## Sus scrofa XP_003132938.1 phosphatidylethanolamine-binding protein 1 isoform X1

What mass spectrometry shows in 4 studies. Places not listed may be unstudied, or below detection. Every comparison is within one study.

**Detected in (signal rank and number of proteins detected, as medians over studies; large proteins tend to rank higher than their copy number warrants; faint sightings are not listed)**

triceps brachii muscle; rank 90 of 950 (1 study)
skeletal muscle (thigh); rank 140 of 1700 (1 study)
skeletal muscle; rank 140 of 1800 (2 studies, 130 to 140)
skeletal muscle (upper arm); rank 130 of 1600 (1 study)
muscle satellite cells; rank 180 of 2700 (1 study)
biceps femoris muscle; rank 110 of 910 (1 study)
heart; rank 130 of 1300 (2 studies, 120 to 140)
maxillary alveolar bone; rank 180 of 430 (1 study)